**Protein abundance in dark-grown wild-type Arabidopsis thaliana Col-0 seedlings [1-305 of 4886]**

Whole 8-day-old seedlings of Arabidopsis thaliana (Col-0) were grown vertically on plates in darkness at 22 °C, and their total protein was extracted under denaturing conditions. Because the seedlings never saw light, their plastids are etioplasts rather than mature chloroplasts. These plants served as the wild-type reference for a Lon1 protease mutant.

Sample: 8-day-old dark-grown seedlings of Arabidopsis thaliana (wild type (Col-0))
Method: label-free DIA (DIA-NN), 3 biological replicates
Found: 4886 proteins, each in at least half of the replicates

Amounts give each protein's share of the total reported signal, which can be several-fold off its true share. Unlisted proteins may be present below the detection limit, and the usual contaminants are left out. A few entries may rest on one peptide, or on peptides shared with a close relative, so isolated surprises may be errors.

Ribulose bisphosphate carboxylase large chain (rbcL)	26000 ppm
Ribulose bisphosphate carboxylase small subunit 1A, chloroplastic (RBCS-1A/RBCS-1B)	25000 ppm
Beta-glucosidase 21 (BGLU21/BGLU22/BGLU19/…)	13000 ppm
Catalase-2 (CAT2/CAT3/CAT1)	11000 ppm
Triosephosphate isomerase, cytosolic (CTIMC/TIM)	10000 ppm
Dehydrin COR47 (COR47/ERD14)	8800 ppm
Bifunctional enolase 2/transcriptional activator (ENO2)	8200 ppm
Aquaporin TIP1-2 (TIP1-2)	8100 ppm
5-methyltetrahydropteroyltriglutamate--homocysteine methyltransferase 1 (MS1/MS3/MS2)	7900 ppm
Adenosylhomocysteinase 1 (SAHH1/SAHH2)	6400 ppm
Superoxide dismutase [Fe] 1, chloroplastic (FSD1)	6300 ppm
ATP synthase subunit alpha, chloroplastic (atpA/ATPA)	6100 ppm
ADP,ATP carrier protein 3, mitochondrial (AAC3/AAC1/AAC2)	5800 ppm
20 kDa chaperonin, chloroplastic (CPN20)	5700 ppm
Protochlorophyllide reductase C, chloroplastic (PORC/PORB/PORA)	4800 ppm
Glycine-rich RNA-binding protein 7 (RBG7/RBG8)	4800 ppm
Small ribosomal subunit protein uS15z (RPS13A/RPS13B)	4700 ppm
Elongation factor 2 (LOS1)	4600 ppm
Jacalin-related lectin 34 (JAL34/PBP2/PBP1/…)	4100 ppm
Beta carbonic anhydrase 1, chloroplastic (BCA1/BCA2)	4000 ppm
Malate dehydrogenase 2, cytoplasmic (MDH2/MDH1/MDH3)	4000 ppm
Transketolase-2, chloroplastic (TKL-2/TKL-1)	4000 ppm
Ribulose bisphosphate carboxylase/oxygenase activase, chloroplastic (RCA)	3900 ppm
Formate dehydrogenase, chloroplastic/mitochondrial (FDH1)	3800 ppm
Plasma membrane-associated cation-binding protein 1 (PCAP1)	3800 ppm
Nucleoside diphosphate kinase 1 (NDK1)	3700 ppm
Ketol-acid reductoisomerase, chloroplastic (At3g58610)	3600 ppm
ATP synthase subunit beta, chloroplastic (atpB)	3600 ppm
Fructose-bisphosphate aldolase 4, cytosolic (FBA4/FBA8/FBA6/…)	3400 ppm
Gibberellin-regulated protein 4 (GASA4)	3300 ppm
Eukaryotic translation initiation factor 5A-2 (ELF5A-2/ELF5A-3/ELF5A-1)	3300 ppm
Oxalate--CoA ligase (AAE3)	3200 ppm
1-aminocyclopropane-1-carboxylate oxidase 3 (At1g12010/ACO4/ACO2/…)	3100 ppm
Fasciclin-like arabinogalactan protein 13 (FLA13/FLA9)	3100 ppm
Copper transport protein CCH (CCH)	3100 ppm
Peptidyl-prolyl cis-trans isomerase CYP21-1 (CYP21-1/CYP18-3/CYP20-3/…)	3100 ppm
S-adenosylmethionine synthase 2 (SAM2/SAM1/METK4/…)	3000 ppm
Monodehydroascorbate reductase, chloroplastic/mitochondrial (MDAR5/MDAR2)	2900 ppm
Aquaporin TIP1-1 (TIP1-1)	2900 ppm
14-3-3-like protein GF14 chi (GRF1/GRF3/GRF5/…)	2900 ppm
2S seed storage protein 3 (AT2S3/AT2S4)	2900 ppm
Small ribosomal subunit protein RACK1z (RACK1A/RACK1B/RACK1C)	2900 ppm
Peroxidase 23 (PER23/PER32/PER34/…)	2900 ppm
Chaperonin 60 subunit alpha 1, chloroplastic (CPN60A1/CPN60A2)	2900 ppm
Aquaporin PIP2-1 (PIP2-1/PIP2-2/PIP2-4)	2900 ppm
Heat shock 70 kDa protein 3 (HSP70-3/HSP70-1/HSP70-2/…)	2700 ppm
Cold shock domain-containing protein 4 (CSP4/CSP2)	2700 ppm
Non-specific lipid-transfer protein 2 (LTP2)	2600 ppm
Annexin D1 (ANN1)	2600 ppm
Small ribosomal subunit protein eS8z (RPS8A)	2600 ppm
Phosphoglycerate kinase 2, chloroplastic (At1g56190/PGK1/PGK3)	2600 ppm
Large ribosomal subunit protein uL2z (RPL8A/RPL8C)	2500 ppm
Small ribosomal subunit protein eS28z/eS28y (RPS28A)	2500 ppm
Histone H4 (At1g07660)	2500 ppm
GDSL esterase/lipase 22 (GLL22/GLL23)	2400 ppm
Actin-depolymerizing factor 1 (ADF1/ADF2/ADF4/…)	2400 ppm
Chaperonin 60 subunit beta 3, chloroplastic (CPN60B3/CPN60B1/CPN60B4/…)	2300 ppm
Protein MEI2-like 5 (ML5/ML3)	2300 ppm
Large ribosomal subunit protein uL14x/uL14z/uL14y (RPL23A)	2300 ppm
Peroxidase 21 (PER21)	2300 ppm
V-type proton ATPase catalytic subunit A (VHA-A)	2300 ppm
Elongation factor 1-delta 1 (At1g30230/At5g12110/At5g19510/…)	2200 ppm
L-ascorbate peroxidase 1, cytosolic (APX1/APXS)	2200 ppm
Profilin-2 (PRF2/PRF1)	2100 ppm
Small ribosomal subunit protein eS24y (RPS24B/RPS24A)	2100 ppm
Small ribosomal subunit protein uS4y (RPS9C/RPS9B)	2100 ppm
Elongation factor Tu, chloroplastic (TUFA)	2100 ppm
Small ribosomal subunit protein eS28x (RPS28C)	2100 ppm
Aquaporin PIP2-3 (PIP2-3/PIP2-2/PIP2-1)	2100 ppm
Large ribosomal subunit protein bL27c (RPL27)	2100 ppm
Annexin D2 (ANN2)	2000 ppm
Actin-7 (ACT7/ACT11/ACT2/…)	2000 ppm
Large ribosomal subunit protein eL19y (RPL19C/RPL19B/RPL19A)	2000 ppm
Patellin-1 (PATL1/PATL2)	2000 ppm
Chloroplastic ATP-dependent Clp protease proteolytic subunit 1 (clpP1)	2000 ppm
Small ribosomal subunit protein eS7x (RPS7C/RPS7B)	2000 ppm
Glutathione S-transferase F2 (GSTF2/GSTF8/GSTF3)	1900 ppm
Small ribosomal subunit protein eS19x (RPS19C/RPS19B/RPS19A)	1900 ppm
12S seed storage protein CRA1 (CRA1/CRB)	1900 ppm
Large ribosomal subunit protein uL6z/uL6y (RPL9B/RPL9D)	1900 ppm
Glutathione S-transferase F9 (GSTF9/GSTF10)	1900 ppm
3-oxoacyl-[acyl-carrier-protein] synthase I, chloroplastic (KAS1)	1900 ppm
COP1-interactive protein 1 (CIP1)	1800 ppm
Small ribosomal subunit protein uS17y (RPS11B/RPS11A/RPS11C)	1800 ppm
Cytochrome c1 2, heme protein, mitochondrial (CYC1-2/CYC1-1)	1800 ppm
Large ribosomal subunit protein uL4y (RPL4D/RPL4A)	1800 ppm
Aquaporin TIP2-1 (TIP2-1)	1800 ppm
Thioredoxin H3 (TRX3)	1800 ppm
Large ribosomal subunit protein eL13z (RPL13B/RPL13D)	1700 ppm
Large ribosomal subunit protein eL32z (RPL32A/RPL32B)	1700 ppm
ATPase 2, plasma membrane-type (AHA2/AHA3/AHA1/…)	1700 ppm
Mitochondrial outer membrane protein porin 3 (VDAC3/VDAC1)	1700 ppm
Pyrophosphate-energized vacuolar membrane proton pump 1 (AVP1)	1700 ppm
12S seed storage protein CRC (CRC)	1700 ppm
29 kDa ribonucleoprotein, chloroplastic (CP29A/CP29B)	1700 ppm
Small ribosomal subunit protein uS2z (RPSaA/RPSaB)	1700 ppm
Eukaryotic initiation factor 4A-1 (EIF4A1/TIF4A-2/EIF4A3/…)	1700 ppm
Large ribosomal subunit protein eL28z (RPL28A)	1600 ppm
Glutamine synthetase, chloroplastic/mitochondrial (GLN2/GLN1-2)	1600 ppm
Germin-like protein subfamily 3 member 3 (GER3)	1600 ppm
Peroxiredoxin-2E, chloroplastic (PRXIIE)	1600 ppm
Adenylate kinase 4 (ADK1/ADK2)	1600 ppm
L-ascorbate peroxidase 2, cytosolic (APX2/APX3/APX5)	1600 ppm
Small ribosomal subunit protein uS13z/uS13y/uS13x (RPS18A)	1600 ppm
Large ribosomal subunit protein eL22y (RPL22C/RPL22B)	1600 ppm
Large ribosomal subunit protein uL11c (RPL11)	1600 ppm
Serine hydroxymethyltransferase 4 (SHM4)	1600 ppm
Large ribosomal subunit protein uL3z (ARP1/ARP2)	1600 ppm
MLP-like protein 43 (MLP43/MLP34/MLP28)	1600 ppm
Vacuolar protein sorting-associated protein 29 (VPS29)	1600 ppm
Mitochondrial phosphate carrier protein 3, mitochondrial (MPT3)	1500 ppm
Large ribosomal subunit protein eL30y (RPL30B/RPL30C)	1500 ppm
Co-chaperone protein p23-1 (P23-1)	1500 ppm
Small ribosomal subunit protein uS19c (rps19)	1500 ppm
Isocitrate dehydrogenase [NADP], chloroplastic/mitochondrial (At5g14590/ICDH/CICDH)	1500 ppm
Delta(24)-sterol reductase (DIM)	1500 ppm
Peroxisomal fatty acid beta-oxidation multifunctional protein MFP2 (MFP2)	1500 ppm
ATP synthase gamma chain 1, chloroplastic (ATPC1)	1500 ppm
Probable fructokinase-7 (At5g51830/At3g59480/At2g31390/…)	1500 ppm
Probable sarcosine oxidase (At2g24580)	1500 ppm
Small ribosomal subunit protein eS12z (RPS12A/RPS12C)	1500 ppm
Small ribosomal subunit protein uS14z/uS14y/uS14x (RPS29A)	1400 ppm
Aminomethyltransferase, mitochondrial (GDCST)	1400 ppm
Aquaporin PIP1-1 (PIP1-1/PIP1-3/PIP1.4/…)	1400 ppm
Dehydrin HIRD11 (HIRD11)	1400 ppm
Glutathione S-transferase U22 (GSTU22/GSTU20/GSTU19/…)	1400 ppm
Large ribosomal subunit protein uL30x (RPL7C/RPL7B/RPL7D)	1400 ppm
Probable cinnamyl alcohol dehydrogenase 9 (CAD9)	1300 ppm
Glutamate-1-semialdehyde 2,1-aminomutase 1, chloroplastic (GSA1/GSA2)	1300 ppm
Small ribosomal subunit protein eS6z (RPS6A/RPS6B)	1300 ppm
31 kDa ribonucleoprotein, chloroplastic (CP31A/CP31B)	1300 ppm
Large ribosomal subunit protein eL14z (RPL14A/RPL14B)	1300 ppm
Small ribosomal subunit protein uS11x (RPS14C/RPS14B/RPS14A)	1300 ppm
UTP--glucose-1-phosphate uridylyltransferase 1 (UGP1/UGP2)	1300 ppm
Beta carbonic anhydrase 4 (BCA4/BCA3)	1300 ppm
Small ribosomal subunit protein uS5x (RPS2C/RPS2D)	1300 ppm
Polyprotein of EF-Ts, chloroplastic (PETs)	1300 ppm
ATP synthase protein YMF19 (YMF19)	1300 ppm
Peptidyl-prolyl cis-trans isomerase CYP19-3 (CYP19-3/CYP19-1/CYP18-4)	1300 ppm
3-ketoacyl-CoA thiolase 2, peroxisomal (PED1/KAT5/KAT1)	1300 ppm
Protein DJ-1 homolog A (DJ1A)	1300 ppm
Large ribosomal subunit protein P3y (RPP3B)	1200 ppm
Small ribosomal subunit protein eS27w (RPS27D)	1200 ppm
Large ribosomal subunit protein uL10x (RPP0C/RPP0B)	1200 ppm
Large ribosomal subunit protein eL27x (RPL27C/RPL27B/RPL27A)	1200 ppm
Reticulon-like protein B4 (RTNLB4/RTNLB1/RTNLB2)	1200 ppm
TSK-associating protein 1 (TSA1/NAI2)	1200 ppm
Large ribosomal subunit protein uL24z (RPL26A/RPL26B)	1200 ppm
Large ribosomal subunit protein bL35c (RPL35)	1200 ppm
Large ribosomal subunit protein uL1c (RPL1)	1200 ppm
Acid beta-fructofuranosidase 4, vacuolar (BFRUCT4/BFRUCT3)	1200 ppm
Kunitz trypsin inhibitor 4 (KTI4)	1200 ppm
Alcohol dehydrogenase class-3 (ADHIII)	1200 ppm
Aspartate aminotransferase, mitochondrial (ASP1)	1200 ppm
UDP-arabinopyranose mutase 3 (RGP3/RGP2/RGP4/…)	1200 ppm
Tubulin beta-1 chain (TUBB1/TUBB4/TUBB5/…)	1200 ppm
Bifunctional L-3-cyanoalanine synthase/cysteine synthase C1, mitochondrial (CYSC1)	1200 ppm
Cysteine proteinase RD21A (RD21A)	1100 ppm
ATP synthase subunit gamma, mitochondrial (ATPC)	1100 ppm
Large ribosomal subunit protein uL14c (rpl14)	1100 ppm
Fructose-bisphosphate aldolase 2, chloroplastic (FBA2/FBA1/FBA3)	1100 ppm
Small ribosomal subunit protein eS26y (RPS26A/RPS26B/RPS26C)	1100 ppm
Pyruvate dehydrogenase E1 component subunit beta-1, mitochondrial (PDH2)	1100 ppm
Large ribosomal subunit protein eL6z (RPL6A)	1100 ppm
Aspartate aminotransferase, chloroplastic (ASP5/ASP3)	1100 ppm
Large ribosomal subunit protein uL13w (RPL13AD/RPL13AB/RPL13AA/…)	1100 ppm
Protein disulfide isomerase-like 1-2 (PDIL1-2/PDIL1-1)	1100 ppm
Probable elongation factor 1-gamma 1 (At1g09640/At1g57720)	1100 ppm
Cysteine synthase 1 (OASA1/CYSD1/CYSD2)	1100 ppm
Annexin D4 (ANN4)	1100 ppm
CBS domain-containing protein CBSX3, mitochondrial (CBSX3)	1100 ppm
Translationally-controlled tumor protein 1 (TCTP1)	1100 ppm
Phospholipase D alpha 1 (PLDALPHA1/PLDALPHA2)	1100 ppm
Large ribosomal subunit protein eL8z (RPL7AA/RPL7AB)	1100 ppm
Magnesium-protoporphyrin IX monomethyl ester [oxidative] cyclase, chloroplastic (CRD1)	1100 ppm
Mitochondrial outer membrane protein porin 2 (VDAC2)	1100 ppm
Photosystem II 22 kDa protein 1, chloroplastic (PSBS1)	1100 ppm
GDP-mannose 3,5-epimerase (At5g28840)	1100 ppm
Nascent polypeptide-associated complex subunit beta (At1g73230/BTF3)	1000 ppm
Nuclear-pore anchor (NUA)	1000 ppm
Xyloglucan endotransglucosylase/hydrolase protein 4 (XTH4/XTH5)	1000 ppm
Calreticulin-1 (CRT1/CRT2)	1000 ppm
Large ribosomal subunit protein bL36c (rpl36)	1000 ppm
Small ribosomal subunit protein eS1 (RPS3A)	1000 ppm
Delta-aminolevulinic acid dehydratase 1, chloroplastic (HEMB1)	1000 ppm
Copper transport protein ATX1 (ATX1)	1000 ppm
Putative alpha-xylosidase 2 (XYL2/XYL1)	1000 ppm
Leucine aminopeptidase 1 (LAP1/LAP2/LAP3)	1000 ppm
Small ribosomal subunit protein uS10z/uS10x (RPS20A/RPS20B)	1000 ppm
Glyceraldehyde-3-phosphate dehydrogenase GAPA1, chloroplastic (GAPA1/GAPB/GAPA2)	1000 ppm
Small ribosomal subunit protein cS22 (PSRP2)	1000 ppm
Porphobilinogen deaminase, chloroplastic (HEMC)	1000 ppm
Aconitate hydratase 1 (ACO1/ACO2/ACO3)	1000 ppm
Large ribosomal subunit protein uL15c (RPL15)	990 ppm
2-Cys peroxiredoxin BAS1, chloroplastic (BAS1/At5g06290)	980 ppm
Nucleoside diphosphate kinase II, chloroplastic (NDPK2)	980 ppm
Pectinesterase/pectinesterase inhibitor 3 (PME3/PME2)	970 ppm
Xylose isomerase (XYLA)	960 ppm
Aspartate aminotransferase 3, chloroplastic (ASP3/ASP2/ASP4)	940 ppm
Phytochrome A (PHYA/PHYC)	940 ppm
Peroxidase 3 (PER3/PER1/PER64/…)	930 ppm
Non-specific lipid transfer protein GPI-anchored 1 (LTPG1)	930 ppm
Phosphoribulokinase, chloroplastic (At1g32060)	930 ppm
Ferredoxin--NADP reductase, leaf isozyme 2, chloroplastic (LFNR2/LFNR1)	920 ppm
Peroxidase 73 (PER73/PER16/PER45)	920 ppm
Oleosin 20.3 kDa (OL2)	920 ppm
Methylenetetrahydrofolate reductase (NADH) 2 (MTHFR2/MTHFR1)	910 ppm
Small ribosomal subunit protein eS30z/eS30y/eS30x (RPS30A)	910 ppm
Glycine cleavage system H protein 2, mitochondrial (GDH2/GDH1)	910 ppm
Nitrilase 1 (NIT1/NIT2/NIT3)	900 ppm
Beta-D-xylosidase 1 (BXL1)	890 ppm
Translocon-associated protein subunit alpha (At2g21160)	890 ppm
Uclacyanin-2 (At2g44790)	890 ppm
Jacalin-related lectin 33 (JAL33/JAL32/JAL16/…)	890 ppm
Proline--tRNA ligase, cytoplasmic (At3g62120)	880 ppm
Large ribosomal subunit protein uL18y (RPL5B/RPL5A)	880 ppm
T-complex protein 1 subunit delta (CCT4)	880 ppm
Defensin-like protein 2 (PDF2.2)	870 ppm
Large ribosomal subunit protein bL31c (RPL31)	870 ppm
Large ribosomal subunit protein eL28y (RPL28C)	870 ppm
Large ribosomal subunit protein uL2cz/uL2cy (rpl2-A)	860 ppm
Large ribosomal subunit protein uL29y (RPL35B/RPL35D/RPL35C/…)	860 ppm
D-3-phosphoglycerate dehydrogenase 2, chloroplastic (PGDH2/PGDH1/PGDH3)	860 ppm
Heat shock protein 90-6, mitochondrial (HSP90-6/HSP90-5/HSP90-7)	850 ppm
Ferredoxin--nitrite reductase, chloroplastic (NIR1)	840 ppm
Histone H3-like 5 (At5g65350)	840 ppm
Plastidial pyruvate kinase 1, chloroplastic (PKP1)	840 ppm
Dirigent protein 20 (DIR20)	840 ppm
Clathrin heavy chain 2 (CHC2/CHC1)	830 ppm
T-complex protein 1 subunit theta (CCT8)	830 ppm
Non-specific lipid-transfer protein 1 (LTP1)	830 ppm
NADH dehydrogenase [ubiquinone] iron-sulfur protein 1, mitochondrial (EMB1467)	820 ppm
Trifunctional UDP-glucose 4,6-dehydratase/UDP-4-keto-6-deoxy-D-glucose 3,5-epimerase/UDP-4-keto-L-rhamnose-reductase RHM3 (RHM3/RHM2/NRS/ER/…)	820 ppm
Alpha-dioxygenase 1 (DOX1)	810 ppm
Large ribosomal subunit protein bL21c (RPL21)	810 ppm
Aminoaldehyde dehydrogenase ALDH10A8, chloroplastic (ALDH10A8/ALDH10A9)	810 ppm
Oil body-associated protein 2A (OBAP2A)	810 ppm
Protein AIG2 A (AIG2A/AIG2B)	810 ppm
Malate dehydrogenase 2, mitochondrial (At3g15020/At3g47520/At1g53240)	810 ppm
6-phosphogluconate dehydrogenase, decarboxylating 3, chloroplastic (PGD3/PGD2/PGD1)	800 ppm
Large ribosomal subunit protein uL3c (RPL3A)	800 ppm
Obg-like ATPase 1 (YchF1)	800 ppm
Nascent polypeptide-associated complex subunit alpha-like protein 3 (At5g13850/At3g12390)	790 ppm
Coatomer subunit delta (At5g05010)	790 ppm
Probable ATP synthase 24 kDa subunit, mitochondrial (At2g21870)	790 ppm
Small ribosomal subunit protein uS3x (RPS3C/RPS3B/RPS3A)	790 ppm
Aspartic proteinase A1 (APA1/APA2)	780 ppm
Small ribosomal subunit protein uS7y (RPS5B/RPS5A)	780 ppm
Ribosome-recycling factor, chloroplastic (RRF)	780 ppm
Small ribosomal subunit protein uS11c (rps11)	780 ppm
Leucine--tRNA ligase, cytoplasmic (At1g09620)	780 ppm
Putative oxygen-evolving enhancer protein 2-2 (PSBP2/PSBP1)	780 ppm
Large ribosomal subunit protein uL18c (RPL18)	770 ppm
Small ribosomal subunit protein uS8c (rps8)	770 ppm
Acetyl-coenzyme A carboxylase carboxyl transferase subunit beta, chloroplastic (accD)	770 ppm
Succinate--CoA ligase [ADP-forming] subunit beta, mitochondrial (At2g20420)	770 ppm
Oil body-associated protein 1B (OBAP1B/OBAP1A)	770 ppm
2,3-bisphosphoglycerate-independent phosphoglycerate mutase 1 (PGM1/PGM2)	770 ppm
Large ribosomal subunit protein uL5c (RPL5)	760 ppm
V-type proton ATPase subunit C (VHA-C)	760 ppm
Aldehyde dehydrogenase family 2 member C4 (ALDH2C4)	760 ppm
Tubulin alpha-1 chain (TUBA1/TUBA6)	760 ppm
Eukaryotic translation initiation factor 3 subunit A (TIF3A1)	760 ppm
Large ribosomal subunit protein uL6c (RPL6)	750 ppm
Probable pectinesterase/pectinesterase inhibitor 35 (PME35/PME16)	750 ppm
Succinate--CoA ligase [ADP-forming] subunit alpha-1, mitochondrial (At5g08300/At5g23250)	750 ppm
Sedoheptulose-1,7-bisphosphatase, chloroplastic (At3g55800)	750 ppm
Lactoylglutathione lyase GLX1 (GLX1/At1g67280)	750 ppm
Large ribosomal subunit protein bL19cy (At5g47190/At4g17560)	740 ppm
Hexokinase-2 (HXK2/HXK1/At1g47840)	740 ppm
Mitochondrial dicarboxylate/tricarboxylate transporter DTC (DTC)	740 ppm
Selenium-binding protein 1 (SBP1/SBP2/SBP3)	740 ppm
Peroxidase 12 (PER12)	740 ppm
Small ribosomal subunit protein uS5c (rps5)	740 ppm
Uncharacterized protein At2g34160 (At2g34160)	740 ppm
Peroxiredoxin Q, chloroplastic (PRXQ)	740 ppm
Peroxiredoxin-2B (PRXIIB)	740 ppm
Caffeoyl-CoA O-methyltransferase 1 (CCOAOMT1)	740 ppm
Gibberellin-regulated protein 14 (GASA14)	730 ppm
Magnesium-chelatase subunit ChlH, chloroplastic (CHLH)	730 ppm
Phosphoenolpyruvate carboxykinase (ATP) 2 (PCK2/PCK1)	730 ppm
Oleosin 18.5 kDa (At4g25140)	730 ppm
Guanosine nucleotide diphosphate dissociation inhibitor 2 (GDI2/GDI1)	720 ppm
Fasciclin-like arabinogalactan protein 7 (FLA7)	720 ppm
Large ribosomal subunit protein uL24c (RPL24)	720 ppm
Nuclear transport factor 2B (NTF2B)	720 ppm
Expansin-A11 (EXPA11)	720 ppm
Small ribosomal subunit protein uS14c (rps14)	720 ppm
ERBB-3 BINDING PROTEIN 1 (EBP1)	710 ppm
Large ribosomal subunit protein P2z (RPP2A/RPP2B)	710 ppm
Proteasome subunit beta type-4 (PBG1)	710 ppm
Small ribosomal subunit protein bS1c (RPS1)	710 ppm
Cathepsin B-like protease 3 (CATHB3)	710 ppm
Ras-related protein RABA2a (RABA2A/RABA5E/RABA1A/…)	700 ppm
Monocopper oxidase-like protein SKU5 (SKU5)	700 ppm
Heat shock protein 90-4 (HSP90-4/HSP90-1/HSP90-3/…)	700 ppm
Probable aldo-keto reductase 3 (At1g60690/AGD2/At1g60710/…)	700 ppm
Cell division control protein 48 homolog A (CDC48A/CDC48E/CDC48D)	700 ppm
Uncharacterized protein At2g37660, chloroplastic (At2g37660/At5g02240)	690 ppm
Large ribosomal subunit protein eL42z/eL42y (RPL36AA)	690 ppm
Germin-like protein subfamily 2 member 1 (GLP4/At1g02335/GLP10)	690 ppm
Purple acid phosphatase 3 (PAP3/PAP8)	690 ppm
Enoyl-[acyl-carrier-protein] reductase [NADH], chloroplastic (MOD1)	680 ppm
Glutathione S-transferase F6 (GSTF6/GSTF2/GSTF3/…)	680 ppm
Probable mitochondrial-processing peptidase subunit beta, mitochondrial (MPPbeta)	680 ppm

Protochlorophyllide reductases rank near the top, which fits dark growth: these enzymes accumulate in etioplasts and wait for light to reduce their substrate to chlorophyllide. Rubisco subunits are still among the most abundant proteins even without light. A 2S seed storage protein is still detectable, probably left over from the seed reserves.